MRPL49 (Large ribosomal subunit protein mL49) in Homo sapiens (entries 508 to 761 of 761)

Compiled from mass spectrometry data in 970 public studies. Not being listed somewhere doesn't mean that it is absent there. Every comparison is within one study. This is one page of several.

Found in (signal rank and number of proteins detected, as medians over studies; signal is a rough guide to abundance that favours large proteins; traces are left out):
* A673 cells  #3200 of 5900 (2 studies, 2500 to 3800)
* MCF7 and T47D cells  #3600 of 7400 (1 study)
* interventricular septum  #3000 of 5400 (1 study)
* tonsil  #2900 of 5000 (1 study)
* CHME3 cells  #2600 of 3800 (1 study)
* HPNE cells  #2900 of 4900 (1 study)
* SK-MEL-28 cells  #4400 of 11000 (1 study)
* HFFF-TERT fibroblasts  #3500 of 6900 (2 studies, 2000 to 5000)
* RPTEC/TERT1 cells  #2700 of 4000 (1 study)
* MRC-5 cells (Homo sapiens with Simian adenovirus Y25 with Severe acute respiratory syndrome coronavirus 2)  #3200 of 5900 (1 study)
* breast  #3400 of 6600 (2 studies, 2900 to 3900)
* JeKo-1 cells  #3100 of 5500 (1 study)
* KM12SM cells  #3500 of 6700 (1 study)
* AML blasts  #3000 of 5000 (1 study)
* lung tumor  #2900 of 4700 (3 studies, 2200 to 4600)
* A-498 cells  #3700 of 7400 (1 study)
* retinal pigment epithelium  #3600 of 7100 (1 study)
* MRC-5 cells  #3300 of 5900 (1 study)
* SK-MEL-239 cells  #2900 of 4700 (1 study)
* SW1990 cells  #3600 of 7000 (1 study)
* exocrine pancreas  #3300 of 5800 (2 studies, 2100 to 4600)
* ovarian clear cell carcinoma cells  #3400 of 6100 (1 study)
* TEX cells  #3600 of 6800 (1 study)
* OV81.2 cells  #3700 of 7200 (1 study)
* Kasumi-1 cells  #3200 of 5200 (2 studies, 3000 to 3300)
* bronchial epithelial cells (Homo sapiens with Severe acute respiratory syndrome coronavirus 2)  #3200 of 5400 (1 study)
* cultured adipocytes  #3400 of 6000 (1 study)
* bronchial epithelial cells (Homo sapiens with Severe acute respiratory syndrome-related coronavirus)  #3200 of 5400 (1 study)
* H9 embryonic stem cells  #3000 of 4600 (1 study)
* testis  #3400 of 5700 (1 study)
* anterior lens capsule  #3300 of 5500 (1 study)
* Ishikawa cells  #3700 of 6800 (1 study)
* NCI-H1568 cells  #3800 of 7200 (1 study)
* OECM-1 cells  #3600 of 6700 (1 study)
* naive T cells  #3300 of 5400 (1 study)
* HLE-B3 cells  #3000 of 4600 (1 study)
* medulloblastoma  #3900 of 7700 (2 studies, 3200 to 4700)
* cerebral cortex  #3400 of 5600 (1 study)
* organotypic epidermis  #3700 of 6700 (1 study)
* ovarian tumor  #3900 of 7300 (3 studies, 2800 to 4100)
* astrocytes (Homo sapiens with Severe acute respiratory syndrome coronavirus 2)  #3400 of 5600 (1 study)
* brain  #3400 of 5500 (2 studies, 3200 to 3600)
* skin tumor  #3700 of 6500 (1 study)
* OVCAR-8 cells  #3700 of 6300 (2 studies, 2900 to 4500)
* liver spheroids  #3600 of 5900 (1 study)
* cortical organoids  #3600 of 6100 (1 study)
* exocrine pancreas parenchyma  #3600 of 5900 (1 study)
* astrocytes (Homo sapiens with Human immunodeficiency virus 1 with Severe acute respiratory syndrome coronavirus 2)  #3500 of 5600 (1 study)
* 1321N1 cells  #4900 of 11000 (1 study)
* gingival fibroblasts (Homo sapiens with Human alphaherpesvirus 1)  #3400 of 5200 (1 study)
* Huh7 cells (Homo sapiens with MERS coronavirus)  #3900 of 6900 (1 study)
* vertebra  #3600 of 5700 (1 study)
* skull  #3400 of 5100 (1 study)
* pancreatic neuroendocrine neoplasm  #4000 of 7000 (1 study)
* Ewing sarcoma cells  #4200 of 7300 (1 study)
* head and neck squamous cell carcinoma tumor  #4800 of 9200 (1 study)
* pancreatic islets  #4200 of 6900 (1 study)
* EGI-1 cells  #3800 of 5800 (1 study)
* hippocampal graft (Homo sapiens with Mus musculus)  #4400 of 7600 (1 study)
* pancreatic tumor  #4600 of 8200 (2 studies, 4200 to 5000)
* skin  #3700 of 5400 (1 study)
* iPSC-derived endothelial cells  #4200 of 6700 (1 study)
* iPSC-derived astrocytes (Homo sapiens with JC polyomavirus)  #4500 of 7600 (1 study)
* medulloblastoma tumor  #4800 of 8300 (1 study)
* LM2 cells  #4500 of 7400 (1 study)
* SEM cells  #4800 of 8100 (1 study)
* K029A cells  #4400 of 6600 (1 study)
* OCI-Ly1 cells  #4800 of 7900 (1 study)
* valve interstitial cells  #4700 of 7600 (1 study)
* iPSC-derived retinal pigment epithelium  #4800 of 7600 (1 study)
* patient-derived tumoroids  #4500 of 6600 (1 study)
* CD34+ hematopoietic stem/progenitor cells  #4700 of 7000 (1 study)
* lentoid bodies  #5200 of 8700 (1 study)
* melanoma  #5000 of 7300 (3 studies, 2900 to 5100)
* KBM-7 cells  #5200 of 7500 (1 study)
* NCI-H929 cells  #5600 of 8500 (1 study)
* JJN-3 cells  #5800 of 8400 (1 study)

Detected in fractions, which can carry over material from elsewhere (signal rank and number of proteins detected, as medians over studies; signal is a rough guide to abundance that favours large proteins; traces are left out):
* HEK293T cells, mitoribosomes  #31 of 580 (1 study)
* K562 cells, mitochondria soluble fraction  #140 of 2200 (1 study)
* mammary epithelial cells, ribosomes  #130 of 880 (1 study)
* U2OS cells, mitochondrial membranes  #270 of 3600 (1 study)
* U2OS cells, mitochondria-enriched membranes  #280 of 3900 (1 study)
* HEK293T cells, mitochondria  #350 of 2800 (3 studies, 260 to 350)
* HAP1 cells, mitochondria  #350 of 2700 (1 study)
* HCT116 cells, mitochondria  #390 of 2700 (1 study)
* K562 cells, mitochondria insoluble fraction  #520 of 2700 (1 study)
* induced pluripotent stem cells, mitochondria-enriched membranes  #580 of 3300 (1 study)
* HEK293 cells, polysome fractions 9-10  #560 of 2900 (1 study)
* fibroblasts, mitochondria-enriched membranes  #590 of 3100 (1 study)
* IMR-90 cells, soluble fraction  #900 of 7100 (1 study)
* HEK293 cells, mitochondria  #660 of 3400 (5 studies, 440 to 800)
* SK-N-AS cells, plasma membrane  #770 of 4400 (1 study)
* NCI-H358 tumoroids, extracellular matrix extract  #610 of 2500 (1 study)
* HD-MB03 cells, nucleus  #610 of 2200 (1 study)
* SH-SY5Y cells, mitochondria  #730 of 3000 (1 study)
* umbilical vein endothelial cells, mitochondria  #780 of 2900 (1 study)
* HEK293F cells, microsomes  #940 of 3500 (1 study)
* MDA-MB-231 cells, membranes  #1000 of 4300 (1 study)
* K562 cells, mitochondria  #910 of 3100 (1 study)
* 16HBE14o- cells, microvesicles  #1100 of 3800 (1 study)
* HCT116 cells, nucleus  #1200 of 4700 (1 study)
* HEK293 cells, nucleoplasm  #1100 of 4000 (1 study)
* SK-N-BE(2)-C cells, plasma membrane  #1400 of 4900 (1 study)
* IMR-90 cells, insoluble fraction  #1800 of 7300 (1 study)

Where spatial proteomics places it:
* mitochondrion  U2OS cells, Flp-In 293 cells, MRC-5 cells, fibroblasts, HFFF2 cells, liver, HEK293 cells, SGBS adipocytes, THP-1 cells, iNeurons, CFBE41o- cells, A549 cells

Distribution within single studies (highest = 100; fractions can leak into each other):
* prostate cancer cell lines 100, biliary tract cancer cell lines 65, autonomic ganglia cancer cell lines 57, pancreas cancer cell lines 57, down to central nervous system cancer cell lines 33
* SK-BR-3 cells 100, HCC1569 cells 73, LCC2 cells 71, HCC1187 cells 67, down to HCC70 cells 57
* HL-60 cells 100, SD-1 cells 69, PLB-985 cells 68, SIG-M5 cells 61, down to Kasumi-1 cells 25
* SU.86.86 cells 100, KYSE-270 cells 92, TT cells 81, COR-L24 cells 21
* fractions of trophectoderm stem cells: nanovesicles 100, whole 30
* CAL-33 cells 100, HEK293T cells 80, SK-N-AS cells 68, Jurkat cells 39
* RPE1 cells 100, U2OS cells 55, HCT116 cells 41, HEK293T cells 40
* HepG2 cells 100, HuH-1 cells 81, HuH-6 cells 64, HLE cells 58, down to Huh7 cells 37
* AsPC-1 cells 100, HPAC cells 97, MIA PaCa-2 cells 70, Panc 10.05 cells 57, down to SW1990 cells 27
* HepG2 cells 100, HuH-1 cells 81, Huh-6 cells 64, PH5CM-LTb1 cells 59, down to Huh7 cells 37
* OVSAHO cells 100, JHOC-5 cells 89, KURAMOCHI cells 80, ES-2 cells 73, down to SK-OV-3 cells 46
* fractions of HEK293T cells: whole 100, microsomes 44, SEC61b-positive ER membrane vesicles 39
* fractions of MDA-MB-231 cells: motile vesicles 100, blebbisomes 62, large extracellular vesicles 10, small extracellular vesicles 1

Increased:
* 22Rv1 prostate cancer cells vs benign RWPE-1 cells, both in MEM, in human 22Rv1 prostate cancer cells vs human RWPE-1 benign prostate epithelial cells: 1.8x (n=3)
* ARDS vs healthy control, in sorted CD14++CD16- classical blood monocytes of adults: 2.6x (n=4)
* rosiglitazone vs solvent control, in adipocytes differentiated in culture from stromal vascular fraction cells of human subcutaneous adipose tissue: 2x (n=7)
* narciclasine (24 h) vs DMSO, in human HMC3 microglial cells: 1.6x (n=3)
* Torin2 (24 h) vs DMSO, in human HMC3 microglial cells: 1.6x (n=3)
* MERS-CoV infection (24 h) vs mock, in human Huh7 hepatoma cells: 1.4x (n=3)
* replicative senescent vs proliferative, in NP-40-insoluble fraction of human IMR90 lung fibroblasts: 1.7x (n=4)
* Inflachromene (5 days) vs untreated, in proliferative early-passage human IMR90 lung fibroblasts: 1.7x (n=3)
* day 60 vs day 5 of maturation, wild type, in human iPSC-derived cardiomyocytes: 4x (n=3)
* day 5 vs day 3 of doxycycline-induced NGN3 differentiation, in human NGN3-inducible iPSC-derived neurons (NGN3m line) differentiated in culture: 1.7x (n=3)
* day 13 of differentiation vs day 0 iPSCs, in human Ff-I01 iPSCs differentiated into hepatocyte-like cells in 2D culture: 1.4x (n=3)
* day 17 of differentiation vs day 0 iPSCs, in human Ff-I01 iPSCs differentiated into hepatocyte-like cells in 2D culture: 2.2x (n=2)
* LNCaP prostate cancer cells vs benign RWPE-1 cells, both in MEM, in human LNCaP prostate cancer cells vs human RWPE-1 benign prostate epithelial cells: 1.7x (n=3)
* CL1-5 cell line vs CL1-0 cell line, in membrane proteins from human lung adenocarcinoma cell lines: 2.2x (n=3)
* formalin-fixed paraffin-embedded vs fresh frozen preservation, in WHO grade I meningioma tumour tissue from patients: 2.3x (n=8)
* E14 (1 µM, 18 h) vs DMSO, in human MM.1S multiple myeloma cells: 2.1x (n=4)
* day 59 duct-like organoids vs day 13 pancreatic progenitors, in pancreatic cells differentiated in vitro from human embryonic stem cell line HUES8: 1.3x (n=3)
* 10 µM TBBPS vs DMSO (4 days), in in vitro differentiated human SGBS adipocytes: 1.6x (n=4)
* 10 µM TCBPS vs DMSO (4 days), in in vitro differentiated human SGBS adipocytes: 1.6x (n=4)
* rosiglitazone vs DMSO (8 days), in in vitro differentiated human SGBS adipocytes: 1.8x (n=3)
* 10 µM TBBPS vs DMSO (8 days), in in vitro differentiated human SGBS adipocytes: 2.4x (n=4)
* 10 µM TCBPS vs DMSO (8 days), in in vitro differentiated human SGBS adipocytes: 2x (n=4)
* 2 days after wounding vs 1 day after wounding, in full-thickness skin biopsies from leg wounds of healthy older adults: 1.4x (n=14)
* 7 days after wounding vs 1 day after wounding, in full-thickness skin biopsies from leg wounds of healthy older adults: 1.5x (n=14)
* oxaliplatin vs untreated, both with OGT knockdown, in human SW620 colorectal cancer cells: 2.1x (n=3)
* MVA infection (12 h) vs mock-infected (12 h), in PMA-differentiated human THP-1 macrophages: 1.4x (n=2)
* MVA infection with cytosine arabinoside (12 h) vs mock-infected (12 h), in PMA-differentiated human THP-1 macrophages: 1.4x (n=2)
* temozolomide for 6 days vs untreated, in human U251 glioblastoma cells under continuous temozolomide treatment: 1.6x (n=5)

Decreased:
* PeS-9 (4 µM, 48 h) vs DMSO vehicle, in human 22Rv1 prostate cancer cells: 2x (n=3)
* TGS1 knockdown vs control shRNA, in human acute myeloid leukaemia cells: 1.7x (n=3)
* LPS (24 h) vs untreated, in differentiated polarized monolayers of human ARPE-19 cells: 1.5x (n=3)
* prototypic OROV BeAn infection vs mock, in brain organoids derived from human induced pluripotent stem cells: 2.3x (n=3)
* BT-549 triple-negative breast cancer cells vs non-tumorigenic MCF-10A cells, in human BT-549 breast cancer cells vs human MCF-10A breast epithelial cells: 2.4x (n=9)
* SARS-CoV-2 infection (24 h) vs mock, in human Calu-3 cells: 1.4x (n=3)
* IMT1 (48 h) vs untreated, in cultured human cancer cells: 3.3x (n=5)
* IMT1 (96 h) vs untreated, in cultured human cancer cells: 3.6x (n=5)
* day 25 vs day 0 of differentiation, in human cerebral organoids derived from stem cells: 1.4x (n=4)
* day 43 vs day 0 of differentiation, in human cerebral organoids derived from stem cells: 1.7x (n=4)
* day 70 vs day 0 of differentiation, in human cerebral organoids derived from stem cells: 2.2x (n=4)
* day 120 vs day 0 of differentiation, in human cerebral organoids derived from stem cells: 2.1x (n=4)
* cortical organoids (IDMA medium) vs undifferentiated iPSCs, in 10-week cortical organoids differentiated from human induced pluripotent stem cells vs human induced pluripotent stem cells (UCLiOO017-A-1 line): 3.3x (n=3)
* cortical organoids (BrainPhys medium) vs undifferentiated iPSCs, in 10-week cortical organoids differentiated from human induced pluripotent stem cells vs human induced pluripotent stem cells (UCLiOO017-A-1 line): 2.1x (n=3)
* 20 µM berberine vs DMSO control, in human DLD-1 colon cancer cells: 2.1x (n=3, technical repeats)
* 40 µM berberine vs DMSO control, in human DLD-1 colon cancer cells: 2.6x (n=3, technical repeats)
* GC7 vs untreated, in human DU145 prostate cancer cells: 4.5x (n=3)
* embryoid body differentiation vs undifferentiated stem cells, in embryoid bodies differentiated from human HS980 embryonic stem cells vs human HS980 embryonic stem cells: 1.4x (n=3)
* HSV-1 infection 48 h vs 0 h, in human gingival fibroblasts cultured in vitro: 1.5x (n=3)
* IL-1β vs vehicle control, in human HaCaT keratinocyte cell pellets: 1.8x (n=5)
* ATP5MG-tFT expression vs no fusion protein, in human HEK293 Flp-In T-REx cells: 1.9x (n=4)
* ATP5MG-tFT vs ILE-Deg-tFT expression, in human HEK293 Flp-In T-REx cells: 1.7x (n=4)
* HA-tagged Orf9b expression vs mock, in TOM70 knockdown cells, in human HEK293 cells grown on galactose medium: 1.7x (n=4)
* MFN2 knockout vs wild type, in human HEK293 cells: 1.5x (n=5)
* COX6B1 knockout vs wild type, in human HEK293 cells: 2.3x (n=3)
* ATP5F1B knockout vs wild type, in human HEK293 cells: 2.8x (n=3)
* doxycycline-induced SPG7 E409Q vs uninduced (DMSO), in human HEK cells with inducible His-tagged SPG7: 1.6x (n=5)
* MLN4924 vs DMSO in complete medium, in human HEK293T cells: 1.7x (n=4)
* MG132 vs DMSO in cysteine-free medium, in human HEK293T cells: 1.7x (n=4)
* MLN4924 vs DMSO in cysteine-free medium, in human HEK293T cells: 1.6x (n=4)
* day 11 vs day 7 of culture, in human hematopoietic stem cells cultured ex vivo: 3.7x (n=4)
* HNF4A DNA-binding domain deletion vs wild type, at day 9, in hepatic progenitor cells (day 9 of differentiation) derived from human embryonic stem cells: 1.8x (n=4)
* HNF4A SUMO consensus motif mutant (K365R, D367A) vs wild type, at day 9, in hepatic progenitor cells (day 9 of differentiation) derived from human embryonic stem cells: 1.6x (n=4)
* HNF4A DNA-binding domain deletion vs wild type, at day 16, in immature hepatocytes (day 16 of differentiation) derived from human embryonic stem cells: 1.7x (n=4)
* sodium butyrate (0.5 mM, 5 days) vs undifferentiated, in human HL-60 clone 15 cells: 1.6x (n=4)
* 25 µM mitragynine (24 h) vs DMSO vehicle, in human HT-29 colorectal adenocarcinoma cells: 2.9x (n=5)
* 50 µM mitragynine (24 h) vs DMSO vehicle, in human HT-29 colorectal adenocarcinoma cells: 2.5x (n=5)
* day 7 vs day 0 of differentiation, in human imBMEP-A immortalized bone marrow erythroid progenitor cells: 1.5x (n=8)
* hydrogen peroxide (2 h, lysed 24 h later) vs untreated, in proliferative early-passage human IMR90 lung fibroblasts: 2.3x (n=3)
* Ngn2-induced neurons (18 days) vs hiPSCs, in human hiPSC-derived Ngn2-induced neurons vs human hiPSCs: 2.3x (n=2)
* day 2 vs day 0 of neuronal differentiation, in H9 human embryonic stem cells differentiating into induced neurons by NGN2 induction: 1.3x (n=2)
* day 6 vs day 0 of neuronal differentiation, in H9 human embryonic stem cells differentiating into induced neurons by NGN2 induction: 1.3x (n=2)
* day 8 vs day 0 of neuronal differentiation, in H9 human embryonic stem cells differentiating into induced neurons by NGN2 induction: 1.6x (n=2)
* day 10 vs day 0 of neuronal differentiation, in H9 human embryonic stem cells differentiating into induced neurons by NGN2 induction: 1.7x (n=2)
* day 12 vs day 0 of neuronal differentiation, in H9 human embryonic stem cells differentiating into induced neurons by NGN2 induction: 1.8x (n=2)
* day 60 vs day 5 of maturation, cTnC D65A mutant, in human iPSC-derived cardiomyocytes: 2.8x (n=3)
* LPS (24 h) vs unstimulated, in human iPSC-derived macrophages (KOLF2 line) differentiated in culture: 1.6x (n=3)
* heat shock (0 h recovery) vs mock shock, in NP-40-soluble proteins of human K562 cells: 1.6x (n=3)
* GC7 vs untreated, in human LNCaP prostate cancer cells: 2.2x (n=3)
* day 15 of differentiation vs day 0, wild type, in human LUHMES cells differentiated towards neurons in culture: 1.9x (n=3)
* TGF-β1 (10 days) vs untreated, in human MCF10A cells: 1.3x (n=2)
* long-term estrogen deprivation vs parental regular medium, in human MCF7 breast cancer cells: 1.6x (n=3)
* TR-57 (150 nM, 48 h) vs DMSO vehicle, in human MDA-MB-231 triple-negative breast cancer cells: 4.5x (n=11)
* MDA-MB-231 triple-negative breast cancer cells vs non-tumorigenic MCF-10A cells, in human MDA-MB-231 breast cancer cells vs human MCF-10A breast epithelial cells: 2.4x (n=9)
* 100 nM crenolanib vs DMSO control, in human MOLM-14 acute myeloid leukemia cells: 1.3x (n=3)
* day 10 vs day 1 of differentiation, without IGF1, in primary human myotubes differentiated in culture from skeletal muscle myoblasts in serum-free medium: 2.6x (n=4)
* day 21 neural stem cells vs day 0 iPSCs, in 3D neural stem cell spheroids derived from human SBAD2 iPSCs by neural induction vs human SBAD2 induced pluripotent stem cells: 1.7x (n=5)
* BCL2 inhibitor (72 h) vs DMSO, in human high-grade serous ovarian cancer cells: 1.6x (n=3)
* day 18 vs day 0 of neuronal induction, 3D culture, in human ReNcell neural stem cells differentiated into neurons: 1.6x (n=2)
* 12 h after enzymatic dissociation vs undissociated monolayer, in human induced pluripotent stem cell-derived retinal pigment epithelium monolayers: 1.4x (n=3)
* 10 µM TBBPA vs DMSO (8 days), in in vitro differentiated human SGBS adipocytes: 1.7x (n=4)
* TNF plus cycloheximide (24 h) vs before treatment, in culture supernatant of human THP-1 cells: 1.7x (n=4)
* DON vs untreated, in human U1 promonocytic cells latently infected with HIV-1: 1.3x (n=3)
* DON plus prostratin vs untreated, in human U1 promonocytic cells latently infected with HIV-1: 1.5x (n=3)
* reconditioning with whole blood vs decellularized, in tissue-engineered human veins: 1.7x (n=15)

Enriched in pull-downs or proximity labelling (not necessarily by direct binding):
* AMANZI G RNA pull-down vs sense control RNA pull-down, in RNA pull-downs from nuclear extract of human cultured cells: 2.1x (n=3)
* DHX15 pull-down vs control IgG, in immunoprecipitates from cultured human cells carrying a control Renilla sgRNA: 3.3x (n=3)
* Sid bait pull-down vs resin without bait, monensin-treated cells, in Sid-bait resin pull-downs from human cultured cells: quantified only in monensin, Sid (n=3)
* anti-Protrudin immunoprecipitation vs no-antibody control, in immunoprecipitates from DSP-crosslinked human HCT116 cells: 2.5x (n=3)
* hnRNP U immunoprecipitation vs control IgG, in immunoprecipitates from cytoplasmic extracts of human HCT116 cells: quantified only in hnRNP U IP (n=4)
* anti-p62 immunoprecipitation vs IgG control, tetrasomy 5 cells with bafilomycin A1, in immunoprecipitates from human HCT116 colon carcinoma cells: quantified only in 5/4 p62 BafA1 (n=4)
* PTBP1 decoy oligonucleotide pull-down vs scrambled oligonucleotide pull-down, in biotinylated RNA oligonucleotide pull-downs from nuclear extract of human HEK293 cells: 2x (n=3)
* EYA4-APEX vs cytosolic APEX, in APEX proximity-labelling streptavidin pull-downs from human HEK293 cells expressing mu-opioid receptor: 5.8x (n=3)
* MTS-APEX2 labelling pull-down vs negative control, in streptavidin pull-downs of biotin-labelled proteins from human HEK293 cells expressing mitochondrial matrix-targeted APEX2: quantified only in MTS-APEX2 (n=3)
* Flag-GNL3 pull-down vs Flag vector control pull-down, in anti-Flag pull-downs from human HEK293 cells stably expressing Flag vector or Flag-GNL3: quantified only in Flag-GNL3 (n=3)
* anti-SSBP1 antibody vs control IgG, in antibody-guided proximity-labeling pull-downs from human HEK293T cells: quantified only in SSBP1 antibody (n=3)
* anti-TOMM20 antibody vs control IgG, in antibody-guided proximity-labeling pull-downs from human HEK293T cells: 9.6x (n=3)
* NDUFAB1-FLAG pull-down vs wild-type control pull-down, in anti-FLAG pull-downs from human HEK293T cells: 4.1x (n=3)
* GTPBP5::FLAG pull-down vs control HEK293T FLAG pull-down, in anti-FLAG pull-downs from mitochondria of human HEK293T Flp-In T-REx cells: 29x (n=2)
* H1.2 pull-down vs empty beads, in Strep-Tactin pull-downs from human HEK293T cell lysate: 38x (n=3)
* H1.2 pull-down vs beads only, in Strep-tag pull-downs from human HEK293T cell lysate with recombinant H1.2 bait vs Strep-tag pull-downs from human HEK293T cell lysate with no bait protein: 140x (n=3)
* Flag-YTHDC1 pull-down vs empty vector pull-down, in anti-FLAG pull-downs from human HEK293T cells: 6x (n=3)
* AFG3L2-His pull-down vs cells without His-tagged bait, in anti-His pull-downs from human HEK293T Flp-In T-REx cells after DSP cross-linking and digitonin lysis: 2.5x (n=4)
* HA-tagged IGF2BP2 pull-down vs empty-vector control pull-down, mock-infected, in anti-HA pull-downs from human Huh7.5 hepatoma cells: quantified only in IGF2BP2 mock (n=5)
* HA-tagged IGF2BP2 pull-down vs empty-vector control pull-down, Zika virus-infected, in anti-HA pull-downs from human Huh7.5 hepatoma cells: quantified only in IGF2BP2 ZIKV (n=5)
* probe BG137 pull-down vs control beads, in streptavidin bead pull-downs from lysate of human INA-6 myeloma cells: 17x (n=3)
* probe BG138 pull-down vs control beads, in streptavidin bead pull-downs from lysate of human INA-6 myeloma cells: 3.5x (n=3)
* HOTAIR probe pull-down vs LacZ probe pull-down, in ChIRP pull-downs with HOTAIR probes from UV-crosslinked human MCF7 cells vs ChIRP pull-downs with LacZ control probes from UV-crosslinked human MCF7 cells: quantified only in HOTAIR (n=3)
* ERα pull-down vs IgG, both DMSO-treated, in RIME pull-downs from human MCF-7 cells: quantified only in ER DMSO (n=4)
* ERα pull-down vs IgG, both dTRIM24-treated, in RIME pull-downs from human MCF-7 cells: quantified only in ER dTRIM24 (n=4)
* anti-ER pull-down vs rabbit IgG, both Nutlin-treated, in RIME pull-downs from human MCF7 cells: 2.7x (n=4)
* SRSF7-GFP pull-down vs GFP alone, both with DMSO-free untreated cells, in anti-GFP pull-downs from human MDA-MB-231 cells expressing SRSF7-GFP vs anti-GFP pull-downs from human MDA-MB-231 cells expressing GFP: 7.9x (n=4)
* vA-202 lncRNA pull-down vs beads-only control, in streptavidin bead pull-downs from human ovarian cancer epithelial cell lysate: quantified only in vA-202 RNA (n=3)
* 5' cap ssRNA vs 5' hydroxyl ssRNA, in nucleic acid affinity pull-downs from lysates of human THP-1 cells: 2.3x (n=3)
* 5' cap0 ssRNA vs 5' hydroxyl ssRNA, in nucleic acid affinity pull-downs from lysates of human THP-1 cells: 3.1x (n=3)
* NS5 BioID vs negative control, in BioID proximity-labelled proteins from human T-REx HEK293 cells: 6.3x (n=4)
* GFP-FAM111A wild type with doxycycline vs no doxycycline, in GFP-Trap pull-downs from human U2OS cells with doxycycline-inducible GFP-FAM111 constructs: 2.4x (n=3)

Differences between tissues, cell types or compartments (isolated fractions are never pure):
* membrane/organelle fraction vs cytosol, resting cells, in Homo sapiens CD4+ T cells: 7.8x higher (n=3)
* cultured fibroblasts vs cultured keratinocytes, in Homo sapiens: 1.8x lower (n=5)
* fibroblasts vs iPSCs, in Homo sapiens: 1.6x lower (n=3)
* foreskin fibroblasts vs H9 embryonic stem cells, in Homo sapiens: 1.6x lower (n=3)
* foreskin fibroblasts vs HS980 embryonic stem cells, in Homo sapiens: 1.5x lower (n=3)
* nuclear fraction vs cytoplasmic fraction, in Homo sapiens HEK293F cells: 3.8x higher (n=4)
* microsomes vs cell lysate, in human HEK293T cells expressing cleavable epitope-tagged SEC61b: 2.2x lower (n=3)
* HepG2 cells vs PH5CH hepatocytes, in Homo sapiens: 1.8x higher (n=3)
* HT-29 cells vs iPSCs, in Homo sapiens: 1.5x higher (n=3)
* MoVes vs small EVs, in extracellular vesicles from human MDA-MB-231 breast cancer cells: 190x higher (n=3)
* hSYN1::dTomato+ neurons vs SOX2::EGFP+ progenitors at day 90, in Homo sapiens: 1.3x higher (n=3)